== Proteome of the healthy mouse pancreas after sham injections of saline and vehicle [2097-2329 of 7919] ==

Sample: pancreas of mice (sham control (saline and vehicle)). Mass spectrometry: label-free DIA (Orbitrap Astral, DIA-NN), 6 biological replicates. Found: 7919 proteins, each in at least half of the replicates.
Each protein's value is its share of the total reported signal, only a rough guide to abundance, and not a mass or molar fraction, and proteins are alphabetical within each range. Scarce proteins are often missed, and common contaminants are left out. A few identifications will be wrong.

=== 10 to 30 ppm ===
Iron-sulfur clusters transporter ABCB7, mitochondrial (Abcb7); Monoacylglycerol lipase ABHD6 (Abhd6); Acyl-Coenzyme A dehydrogenase family, member 12 (Acad12); Medium-chain acyl-CoA ligase ACSF2, mitochondrial (Acsf2); Actin, alpha cardiac muscle 1 (Actc1); ATPase family gene 2 protein homolog A (Afg2a); Alpha-1,2-mannosyltransferase ALG9 (Alg9); Ankyrin repeat and KH domain containing 1 (Ankhd1); Acidic leucine-rich nuclear phosphoprotein 32 family member E (Anp32e); AP-2 complex subunit alpha-2 (Ap2a2); AP-2 complex subunit beta (Ap2b1); Apolipoprotein C-I (Apoc1); ADP-ribosylation factor-related protein 1 (Arfrp1); Rho GTPase-activating protein 17 (Arhgap17); Sarcoplasmic/endoplasmic reticulum calcium ATPase regulator ARLN (Arln); Actin-related protein 2/3 complex subunit 5-like protein (Arpc5l); Asporin (Aspn); Plasma membrane calcium-transporting ATPase 1 (Atp2b1); BET1-like protein (Bet1l).
Dual E2 ubiquitin-conjugating enzyme/E3 ubiquitin-protein ligase BIRC6 (Birc6); BRI3-binding protein (Bri3bp); Macrophage-capping protein (Capg); Peripheral plasma membrane protein CASK (Cask); Coiled-coil domain-containing protein 43 (Ccdc43); Coiled-coil domain-containing protein 6 (Ccdc6); Platelet glycoprotein 4 (Cd36); Leukocyte surface antigen CD47 (Cd47); CD9 antigen (Cd9); Choline/ethanolaminephosphotransferase 1 (Cept1); Ceramide synthase 2 (Cers2); Carboxylesterase 1E (Ces1e); Carboxylic ester hydrolase (Ces2g); H(+)/Cl(-) exchange transporter 5 (Clcn5); Claudin-10 (Cldn10); Claudin-3 (Cldn3); Mitochondrial disaggregase (Clpb); Conserved oligomeric Golgi complex subunit 6 (Cog6); Collagen alpha-2(V) chain (Col5a2).
Ubiquinone biosynthesis O-methyltransferase, mitochondrial (Coq3); Cytochrome c oxidase subunit 7A2-like, mitochondrial (Cox7a2l); Crk-like protein (Crkl); Exportin-2 (Cse1l); Cullin-3 (Cul3); Cytoplasmic FMR1-interacting protein 1 (Cyfip1); CYFIP-related Rac1 interactor B (Cyrib); Cysteine-rich and transmembrane domain-containing protein 1 (Cystm1); Dephospho-CoA kinase domain-containing protein (Dcakd); 7-dehydrocholesterol reductase (Dhcr7); ATP-dependent RNA helicase DHX29 (Dhx29); ATP-dependent RNA helicase DHX30 (Dhx30); Protein diaphanous homolog 2 (Diaph2); Desmoplakin (Dsp); 116 kDa U5 small nuclear ribonucleoprotein component (Eftud2); Probable RNA-binding protein EIF1AD (Eif1ad); ER membrane protein complex subunit 10 (Emc10); ER membrane protein complex subunit 6 (Emc6); Echinoderm microtubule-associated protein-like 2 (Eml2).
Endonuclease G, mitochondrial (Endog); Ectonucleoside triphosphate diphosphohydrolase 1 (Entpd1); Transcription and mRNA export factor ENY2 (Eny2); Epithelial splicing regulatory protein 1 (Esrp1); Junctional adhesion molecule A (F11r); Oxaloacetate tautomerase FAHD1, mitochondrial (Fahd1); Constitutive coactivator of PPAR-gamma-like protein 1 (FAM120A); Constitutive coactivator of PPAR-gamma-like protein 2 (Fam120c); Protein FAM136A (Fam136a); Protein FAM241B (Fam241b); Protein FAM3C (Fam3c); FAT atypical cadherin 1 (Fat1); Fibronectin (Fn1); Fascin (Fscn1); Far upstream element-binding protein 1 (Fubp1); Gamma-aminobutyric acid receptor-associated protein (Gabarap); Cyclin-G-associated kinase (Gak); Glutamate--cysteine ligase regulatory subunit (Gclm); Elongation factor G, mitochondrial (Gfm1).
GRB10-interacting GYF protein 2 (Gigyf2); GTPase IMAP family member 4 (Gimap4); Predicted gene, 58354 (Gm58354); GMP reductase 2 (Gmpr2); Guanine nucleotide-binding protein subunit alpha-11 (Gna11); Golgin subfamily A member 2 (Golga2); Golgin subfamily A member 5 (Golga5); Gephyrin (Gphn); Glutathione synthetase (Gss); Glutathione S-transferase Mu 4 (Gstm4); Polyamine deacetylase HDAC10 (Hdac10); Histone deacetylase 2 (Hdac2); Huntingtin-interacting protein 1-related protein (Hip1r); Hexokinase HKDC1 (Hkdc1); Serine protease hepsin (Hpn); Immunoglobulin-binding protein 1 (Igbp1); Immunoglobulin heavy constant mu (Ighm); Inhibitor of carbonic anhydrase (Inhca); Indolethylamine N-methyltransferase (Inmt).
Integrin beta-2 (Itgb2); Inosine triphosphate pyrophosphatase (Itpa); Importin subunit alpha-5 (Kpna1); Importin subunit alpha-4 (Kpna3); GTPase KRas (Kras); Kinectin (Ktn1); Ladinin-1 (Lad1); LLGL scribble cell polarity complex component 2 (Llgl2); Leucine-rich repeat flightless-interacting protein 1 (Lrrfip1); Protein LSM12 (Lsm12); Muscleblind-like protein 2 (Mbnl2); Protein MEMO1 (Memo1); Microfibril-associated glycoprotein 4 (Mfap4); Microsomal glutathione S-transferase 1 (Mgst1); Protein MON2 homolog (Mon2); Motile sperm domain-containing protein 1 (Mospd1); 3-mercaptopyruvate sulfurtransferase (Mpst); Small ribosomal subunit protein bS16m (Mrps16); Small ribosomal subunit protein uS7m (Mrps7).
Metaxin-1 (Mtx1); E3 ubiquitin-protein ligase MYCBP2 (Mycbp2); Myosin-10 (Myh10); Myosin-14 (Myh14); Unconventional myosin-Ic (Myo1c); Unconventional myosin-VI (Myo6); N-alpha-acetyltransferase 15, NatA auxiliary subunit (Naa15); N-alpha-acetyltransferase 50 (Naa50); Neuroblastoma amplified sequence (Nbas); Cytoplasmic protein NCK2 (Nck2); Nck-associated protein 1 (Nckap1); NADH dehydrogenase [ubiquinone] 1 alpha subcomplex assembly factor 2 (Ndufaf2); E3 ubiquitin-protein ligase NEDD4-like (Nedd4l); NIF3-like protein 1 (Nif3l1); NLR family member X1 (Nlrx1); RNA cytosine C(5)-methyltransferase NSUN2 (Nsun2); NudC domain-containing protein 1 (Nudcd1); Nuclear pore complex protein Nup98-Nup96 (Nup98); OCIA domain-containing protein 1 (Ociad1).
OCIA domain-containing protein 2 (Ociad2); Optic atrophy 3 protein homolog (Opa3); Protein OS-9 (Os9); Deubiquitinase OTUD6B (Otud6b); Polyadenylate-binding protein 2 (Pabpn1); Mitochondrial import inner membrane translocase subunit TIM16 (Pam16); Protein pelota homolog (Pelo); PHD finger-like domain-containing protein 5A (Phf5a); 1-phosphatidylinositol 3-phosphate 5-kinase (Pikfyve); Peptidyl-prolyl cis-trans isomerase NIMA-interacting 1 (Pin1); 1-phosphatidylinositol 4,5-bisphosphate phosphodiesterase delta-1 (Plcd1); Plasmalemma vesicle-associated protein (Plvap); Calcium-independent phospholipase A2-gamma (Pnpla8); Polyribonucleotide nucleotidyltransferase 1, mitochondrial (Pnpt1); Ppfia1 protein (Ppfia1); Protein phosphatase 1L (Ppm1l); Protein kinase C alpha type (Prkca); Pre-mRNA-splicing factor 38B (Prpf38b); Prosaposin (Psap).
Presenilin-2 (Psen2); Prostaglandin E synthase 2 (Ptges2); Tyrosine-protein phosphatase non-receptor type 6 (Ptpn6); Uncharacterized protein FLJ45252 homolog (Q6PIU9); Ras-related protein Rab-3A (Rab3a); Ras-related protein Ral-B (Ralb); Ran GTPase-activating protein 1 (Rangap1); E3 ubiquitin-protein ligase RBX1 (Rbx1); Replication protein A 70 kDa DNA-binding subunit (Rpa1); Ras-related GTP-binding protein C (Rragc); Ribonucleoside-diphosphate reductase large subunit (Rrm1); RuvB-like 1 (Ruvbl1); Protein S100-A11 (S100a11); Histone deacetylase complex subunit SAP18 (Sap18); Selenocysteine lyase (Scly); Protein scribble homolog (Scrib); N-terminal kinase-like protein (Scyl1); Epimerase family protein SDR39U1 (Sdr39u1); O-phosphoseryl-tRNA(Sec) selenium transferase (Sepsecs).
Septin-9 (Septin9); Splicing factor 3B subunit 2 (Sf3b2); Small G protein signaling modulator 3 (Sgsm3); Mitochondrial adenyl nucleotide antiporter SLC25A23 (Slc25a23); Zinc transporter 7 (Slc30a7); Small acidic protein (Smap); Structural maintenance of chromosomes protein 1A (Smc1a); Small integral membrane protein 1 (Smim1); Synaptosomal-associated protein 23 (Snap23); U1 small nuclear ribonucleoprotein C (Snrpc); Small nuclear ribonucleoprotein F (Snrpf); Spartin (Spart); SPRY domain-containing protein 4 (Spryd4); Spectrin beta chain (Sptbn2); Squalene monooxygenase (Sqle); Syntaxin-12 (Stx12); FACT complex subunit SPT16 (Supt16h); Synaptotagmin-like protein 1 (Sytl1); Threonine--tRNA ligase 2, cytoplasmic (Tars3).
Tubulin-specific chaperone D (Tbcd); Ribosome quality control complex subunit TCF25 (Tcf25); L-threonine 3-dehydrogenase, mitochondrial (Tdh); TIP41-like protein (Tiprl); Tight junction protein 1 (Tjp1); Triokinase/FMN cyclase (Tkfc); Serine/threonine-protein kinase tousled-like 2 (Tlk2); Transmembrane 9 superfamily member 1 (Tm9sf1); Bax inhibitor 1 (Tmbim6); Transmembrane protein 208 (Tmem208); Transmembrane protein 230 (Tmem230); Transmembrane protein 41B (Tmem41b); 182 kDa tankyrase-1-binding protein (Tnks1bp1); Mitochondrial import receptor subunit TOM22 homolog (Tomm22); Mitochondrial import receptor subunit TOM40 homolog (Tomm40); Torsin-1A-interacting protein 2 (Tor1aip2); Tumor protein D53 (Tpd52l1); Tropomyosin alpha-3 chain (Tpm3); Tripeptidyl-peptidase 1 (Tpp1).
Tripeptidyl-peptidase 2 (Tpp2); Translin-associated protein X (Tsnax); Tetratricopeptide repeat protein 1 (Ttc1); Tetratricopeptide repeat protein 4 (Ttc4); Tubulin--tyrosine ligase-like protein 12 (Ttll12); Golgi apparatus membrane protein TVP23 homolog B (Tvp23b); Thioredoxin domain-containing protein 11 (Txndc11); Ubiquitin-associated protein 2-like (Ubap2l); Ubiquitin-conjugating enzyme E2 H (Ube2h); E3 ubiquitin-protein ligase UBR3 (Ubr3); Ubiquitin carboxyl-terminal hydrolase 10 (Usp10); Vasodilator-stimulated phosphoprotein (Vasp); Vacuolar ATPase assembly protein VMA22 (Vma22); Vacuolar protein sorting-associated protein 4A (Vps4a); Syndetin (Vps50); von Willebrand factor A domain-containing protein 8 (Vwa8); WW domain-binding protein 11 (Wbp11); WD repeat-containing protein 82 (Wdr82); Serine/threonine-protein kinase WNK2 (Wnk2).
Pre-mRNA-splicing factor SYF1 (Xab2); Exportin-1 (Xpo1); Protein YIF1A (Yif1a); YLP motif-containing protein 1 (Ylpm1); Protein archease (Zbtb8os).